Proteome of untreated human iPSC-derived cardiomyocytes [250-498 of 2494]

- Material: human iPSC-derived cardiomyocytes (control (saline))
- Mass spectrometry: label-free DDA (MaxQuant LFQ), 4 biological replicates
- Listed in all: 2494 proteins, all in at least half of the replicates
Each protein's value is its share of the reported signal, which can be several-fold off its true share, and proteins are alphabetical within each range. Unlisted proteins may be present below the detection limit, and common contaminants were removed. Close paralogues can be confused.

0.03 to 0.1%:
- AARS1 – Alanine--tRNA ligase, cytoplasmic
- ACAA2 – 3-ketoacyl-CoA thiolase, mitochondrial
- ACAT1 – Acetyl-CoA acetyltransferase, mitochondrial
- ACTR1A – Alpha-centractin
- ACTR2 – Actin-related protein 2
- ACTR3 – Actin-related protein 3
- ADH5 – Alcohol dehydrogenase class-3
- ADPRHL1 – Inactive ADP-ribosyltransferase ARH2
- AGL – Glycogen debranching enzyme
- AIFM1 – Apoptosis-inducing factor 1, mitochondrial
- AK1 – Adenylate kinase isoenzyme 1
- AKR1A1 – Aldo-keto reductase family 1 member A1
- ALDH1B1 – Aldehyde dehydrogenase X, mitochondrial
- ALDH2 – Aldehyde dehydrogenase, mitochondrial
- ALDH7A1 – Alpha-aminoadipic semialdehyde dehydrogenase
- ANK3 – Ankyrin-3
- ANXA11 – Annexin A11
- APOBEC2 – C->U-editing enzyme APOBEC-2
- ARF1/ARF3 – ADP-ribosylation factor 1
- ARF4 – ADP-ribosylation factor 4
- ARHGAP1 – Rho GTPase-activating protein 1
- ASAH1 – Acid ceramidase
- ATIC – Bifunctional purine biosynthesis protein ATIC
- ATP1B1 – Sodium/potassium-transporting ATPase subunit beta-1
- ATP5ME – ATP synthase F(0) complex subunit e, mitochondrial
- ATP5MF – ATP synthase F(0) complex subunit f, mitochondrial
- ATP5MG – ATP synthase F(0) complex subunit g, mitochondrial
- ATP5MK – ATP synthase F(0) complex subunit k, mitochondrial
- ATP5PD – ATP synthase peripheral stalk subunit d, mitochondrial
- BSG – Basigin
- CALR – Calreticulin
- CALU – Calumenin
- CAND1 – Cullin-associated NEDD8-dissociated protein 1
- CAP1 – Adenylyl cyclase-associated protein 1
- CAPN1 – Calpain-1 catalytic subunit
- CAPN2 – Calpain-2 catalytic subunit
- CAPZA2 – F-actin-capping protein subunit alpha-2
- CDH2 – Cadherin-2
- CFL2 – Cofilin-2
- CKMT2 – Creatine kinase S-type, mitochondrial
- CLIC1 – Chloride intracellular channel protein 1
- CNN1 – Calponin-1
- COL18A1 – Collagen alpha-1(XVIII) chain
- COPA – Coatomer subunit alpha
- COPB1 – Coatomer subunit beta
- CTNNA1 – Catenin alpha-1
- CTSB – Cathepsin B
- DDB1 – DNA damage-binding protein 1
- DDX17 – Probable ATP-dependent RNA helicase DDX17
- DDX39B – Spliceosome RNA helicase DDX39B
- DLAT – Dihydrolipoyllysine-residue acetyltransferase component of pyruvate dehydrogenase complex, mitochondrial
- DLD – Dihydrolipoyl dehydrogenase, mitochondrial
- DLST – Dihydrolipoyllysine-residue succinyltransferase component of 2-oxoglutarate dehydrogenase complex, mitochondrial
- DMD – Dystrophin
- DNM1L – Dynamin-1-like protein
- DPYSL2 – Dihydropyrimidinase-related protein 2
- ECI1 – Enoyl-CoA delta isomerase 1, mitochondrial
- EEF1B2 – Elongation factor 1-beta
- EEF1D – Elongation factor 1-delta
- EIF3A – Eukaryotic translation initiation factor 3 subunit A
- EPRS1 – Bifunctional glutamate/proline--tRNA ligase
- FERMT2 – Fermitin family homolog 2
- FHL2 – Four and a half LIM domains protein 2
- FKBP3 – Peptidyl-prolyl cis-trans isomerase FKBP3
- FUS – RNA-binding protein FUS
- GATD3 – Glutamine amidotransferase-like class 1 domain-containing protein 3, mitochondrial
- GBE1 – 1,4-alpha-glucan-branching enzyme
- GLRX3 – Glutaredoxin-3
- GNAI2 – Guanine nucleotide-binding protein G(i) subunit alpha-2
- GRHPR – Glyoxylate reductase/hydroxypyruvate reductase
- GSTK1 – Glutathione S-transferase kappa 1
- GSTO1 – Glutathione S-transferase omega-1
- GYS1 – Glycogen [starch] synthase, muscle
- HNRNPL – Heterogeneous nuclear ribonucleoprotein L
- HNRNPR – Heterogeneous nuclear ribonucleoprotein R
- HSPG2 – Basement membrane-specific heparan sulfate proteoglycan core protein
- IARS1 – Isoleucine--tRNA ligase, cytoplasmic
- IARS2 – Isoleucine--tRNA ligase, mitochondrial
- IDH1 – Isocitrate dehydrogenase [NADP] cytoplasmic
- IDH3B – Isocitrate dehydrogenase [NAD] subunit beta, mitochondrial
- IGF2BP1 – Insulin-like growth factor 2 mRNA-binding protein 1
- ILF2 – Interleukin enhancer-binding factor 2
- ILF3 – Interleukin enhancer-binding factor 3
- IPO5 – Importin-5
- ISYNA1 – Inositol-3-phosphate synthase 1
- ITGB1 – Integrin beta-1
- KIF5B – Kinesin-1 heavy chain
- KTN1 – Kinectin
- LAP3 – Cytosol aminopeptidase
- LARS1 – Leucine--tRNA ligase, cytoplasmic
- LMNB1 – Lamin-B1
- LTA4H – Leukotriene A-4 hydrolase
- MACROH2A2 – Core histone macro-H2A.2
- MAPRE1 – Microtubule-associated protein RP/EB family member 1
- MTCH2 – Mitochondrial carrier homolog 2
- MYL9 – Myosin regulatory light polypeptide 9
- NACA – Nascent polypeptide-associated complex subunit alpha, muscle-specific form
- NARS1 – Asparagine--tRNA ligase, cytoplasmic
- NDUFA10 – NADH dehydrogenase [ubiquinone] 1 alpha subcomplex subunit 10, mitochondrial
- NDUFA13 – NADH dehydrogenase [ubiquinone] 1 alpha subcomplex subunit 13
- NDUFA9 – NADH dehydrogenase [ubiquinone] 1 alpha subcomplex subunit 9, mitochondrial
- NDUFS2 – NADH dehydrogenase [ubiquinone] iron-sulfur protein 2, mitochondrial
- NDUFS3 – NADH dehydrogenase [ubiquinone] iron-sulfur protein 3, mitochondrial
- NDUFV1 – NADH dehydrogenase [ubiquinone] flavoprotein 1, mitochondrial
- NONO – Non-POU domain-containing octamer-binding protein
- PA2G4 – Proliferation-associated protein 2G4
- PABPC1 – Polyadenylate-binding protein 1
- PAICS – Bifunctional phosphoribosylaminoimidazole carboxylase/phosphoribosylaminoimidazole succinocarboxamide synthetase
- PALM2AKAP2 – PALM2-AKAP2 fusion protein
- PARP1 – Poly [ADP-ribose] polymerase 1
- PCBP2 – Poly(rC)-binding protein 2
- PDCD6IP – Programmed cell death 6-interacting protein
- PDIA4 – Protein disulfide-isomerase A4
- PDIA6 – Protein disulfide-isomerase A6
- PDK1 – [Pyruvate dehydrogenase (acetyl-transferring)] kinase isozyme 1, mitochondrial
- PGM5 – Phosphoglucomutase-like protein 5
- PHPT1 – 14 kDa phosphohistidine phosphatase
- PLIN3 – Perilipin-3
- PRDX4 – Peroxiredoxin-4
- PREP – Prolyl endopeptidase
- PSMA1 – Proteasome subunit alpha type-1
- PSMA2 – Proteasome subunit alpha type-2
- PSMA5 – Proteasome subunit alpha type-5
- PSMA6 – Proteasome subunit alpha type-6
- PSMA7 – Proteasome subunit alpha type-7
- PSMC2 – 26S proteasome regulatory subunit 7
- PSMC3 – 26S proteasome regulatory subunit 6A
- PSMC4 – 26S proteasome regulatory subunit 6B
- PSMC5 – 26S proteasome regulatory subunit 8
- PSMC6 – 26S proteasome regulatory subunit 10B
- PSMD1 – 26S proteasome non-ATPase regulatory subunit 1
- PSMD11 – 26S proteasome non-ATPase regulatory subunit 11
- PSMD2 – 26S proteasome non-ATPase regulatory subunit 2
- PSMD3 – 26S proteasome non-ATPase regulatory subunit 3
- PYGL – Glycogen phosphorylase, liver form
- QARS1 – Glutamine--tRNA ligase
- RAB11B/RAB11A – Ras-related protein Rab-11B
- RAB1A – Ras-related protein Rab-1A
- RARS1 – Arginine--tRNA ligase, cytoplasmic
- RBP1 – Retinol-binding protein 1
- RPL10 – Large ribosomal subunit protein uL16
- RPL10A – Large ribosomal subunit protein uL1
- RPL12 – Large ribosomal subunit protein uL11
- RPL13 – Large ribosomal subunit protein eL13
- RPL17 – Large ribosomal subunit protein uL22
- RPL18 – Large ribosomal subunit protein eL18
- RPL22 – Large ribosomal subunit protein eL22
- RPL23A – Large ribosomal subunit protein uL23
- RPL27 – Large ribosomal subunit protein eL27
- RPL3 – Large ribosomal subunit protein uL3
- RPL5 – Large ribosomal subunit protein uL18
- RPL7A – Large ribosomal subunit protein eL8
- RPL9 – Large ribosomal subunit protein uL6
- RPN2 – Dolichyl-diphosphooligosaccharide--protein glycosyltransferase subunit 2
- RPS13 – Small ribosomal subunit protein uS15
- RPS14 – Small ribosomal subunit protein uS11
- RPS15A – Small ribosomal subunit protein uS8
- RPS16 – Small ribosomal subunit protein uS9
- RPS17 – Small ribosomal subunit protein eS17
- RPS2 – Small ribosomal subunit protein uS5
- RPS3A – Small ribosomal subunit protein eS1
- RPS4X – Small ribosomal subunit protein eS4, X isoform
- RPS6 – Small ribosomal subunit protein eS6
- RPS7 – Small ribosomal subunit protein eS7
- RPS9 – Small ribosomal subunit protein uS4
- RTCB – RNA-splicing ligase RtcB homolog
- RUVBL1 – RuvB-like 1
- SEPTIN7 – Septin-7
- SEPTIN9 – Septin-9
- SFPQ – Splicing factor, proline- and glutamine-rich
- SLC25A12 – Electrogenic aspartate/glutamate antiporter SLC25A12, mitochondrial
- SMS – Spermine synthase
- SND1 – Staphylococcal nuclease domain-containing protein 1
- SOD1 – Superoxide dismutase [Cu-Zn]
- SOD2 – Superoxide dismutase [Mn], mitochondrial
- SUCLA2 – Succinate--CoA ligase [ADP-forming] subunit beta, mitochondrial
- SYNCRIP – Heterogeneous nuclear ribonucleoprotein Q
- TKT – Transketolase
- TMOD1 – Tropomodulin-1
- TNNI1 – Troponin I, slow skeletal muscle
- TRIM28 – Transcription intermediary factor 1-beta
- TUBA1A/TUBA3D/TUBA3C/… – Tubulin alpha-1A chain
- UQCRFS1/UQCRFS1P1 – Cytochrome b-c1 complex subunit Rieske, mitochondrial
- USP5 – Ubiquitin carboxyl-terminal hydrolase 5
- VAT1 – Synaptic vesicle membrane protein VAT-1 homolog
- YARS1 – Tyrosine--tRNA ligase, cytoplasmic
- YWHAB – 14-3-3 protein beta/alpha
- YWHAG – 14-3-3 protein gamma

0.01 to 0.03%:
- ABLIM1 – Actin-binding LIM protein 1
- ACO1 – Cytoplasmic aconitate hydratase
- AP2A1 – AP-2 complex subunit alpha-1
- AP2B1 – AP-2 complex subunit beta
- ARPC4 – Actin-related protein 2/3 complex subunit 4
- CAPZA1 – F-actin-capping protein subunit alpha-1
- CAPZB – F-actin-capping protein subunit beta
- CNDP2 – Cytosolic non-specific dipeptidase
- COPB2 – Coatomer subunit beta'
- CRMP1 – Dihydropyrimidinase-related protein 1
- DARS1 – Aspartate--tRNA ligase, cytoplasmic
- DCTN1 – Dynactin subunit 1
- DDOST – Dolichyl-diphosphooligosaccharide--protein glycosyltransferase 48 kDa subunit
- DSTN – Destrin
- DUSP3 – Dual specificity protein phosphatase 3
- DYSF – Dysferlin
- EIF2S3/EIF2S3B – Eukaryotic translation initiation factor 2 subunit 3
- EPB41L3 – Band 4.1-like protein 3
- ESD – S-formylglutathione hydrolase
- FLOT1 – Flotillin-1
- GARS1 – Glycine--tRNA ligase
- GSTM3 – Glutathione S-transferase Mu 3
- H2AC6/H2AC25/H2AC4 – Histone H2A type 1-C
- H2AZ2/H2AZ1 – Histone H2A.V
- HMGB1 – High mobility group protein B1
- HRC – Sarcoplasmic reticulum histidine-rich calcium-binding protein
- HTRA1 – Serine protease HTRA1
- HYOU1 – Hypoxia up-regulated protein 1
- LAMC1 – Laminin subunit gamma-1
- MGST3 – Glutathione S-transferase 3, mitochondrial
- MTHFD1 – C-1-tetrahydrofolate synthase, cytoplasmic
- NDUFA8 – NADH dehydrogenase [ubiquinone] 1 alpha subcomplex subunit 8
- NEXN – Nexilin
- OPA1 – Dynamin-like GTPase OPA1, mitochondrial
- OTUB1 – Ubiquitin thioesterase OTUB1
- PRMT1 – Protein arginine N-methyltransferase 1
- PSMB1 – Proteasome subunit beta type-1
- PSMB5 – Proteasome subunit beta type-5
- PSMC1 – 26S proteasome regulatory subunit 4
- PSMD12 – 26S proteasome non-ATPase regulatory subunit 12
- PSMD6 – 26S proteasome non-ATPase regulatory subunit 6
- RAB6A – Ras-related protein Rab-6A
- RBMX – RNA-binding motif protein, X chromosome
- RNH1 – Ribonuclease inhibitor
- RPL6 – Large ribosomal subunit protein eL6
- RPL7 – Large ribosomal subunit protein uL30
- RPS19 – Small ribosomal subunit protein eS19
- RPS25 – Small ribosomal subunit protein eS25
- RUVBL2 – RuvB-like 2
- SARS1 – Serine--tRNA ligase, cytoplasmic
- SERPINB6 – Serpin B6
- SNRPD1 – Small nuclear ribonucleoprotein Sm D1
- SSB – Lupus La protein
- STMN1 – Stathmin
- SVIL – Supervillin
- TARS1 – Threonine--tRNA ligase 1, cytoplasmic
- UQCRB – Cytochrome b-c1 complex subunit 7
- USP14 – Ubiquitin carboxyl-terminal hydrolase 14
- XPO1 – Exportin-1
- YBX1 – Y-box-binding protein 1
- YWHAH – 14-3-3 protein eta